Title: sls – Titin, Drosophila melanogaster

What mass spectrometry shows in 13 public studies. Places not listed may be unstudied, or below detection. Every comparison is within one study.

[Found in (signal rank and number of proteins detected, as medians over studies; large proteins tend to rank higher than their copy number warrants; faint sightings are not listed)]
• female reproductive tract: no. 11 of 1700 (1 study)
• flight muscle: no. 14 of 2200 (1 study)
• prepupa: no. 56 of 6900 (1 study)
• midgut: no. 83 of 1900 (2 studies, 15 to 150)
• larva: no. 170 of 5100 (2 studies, 31 to 320)
• whole body: no. 160 of 3100 (3 studies, 44 to 330)
• testis: no. 360 of 5700 (1 study)
• male accessory gland: no. 190 of 1500 (1 study)
• head: no. 440 of 5300 (3 studies, 55 to 770)

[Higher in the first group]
• indirect flight muscles of adult Drosophila melanogaster | salm knockdown vs wild type | 2.3-fold (n=2)
• whole Drosophila melanogaster flies | Acetobacter recolonization vs germ-free | 2-fold (n=3)

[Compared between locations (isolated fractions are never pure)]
• Drosophila melanogaster | jump muscle vs flight muscle | 2.4-fold higher (n=2)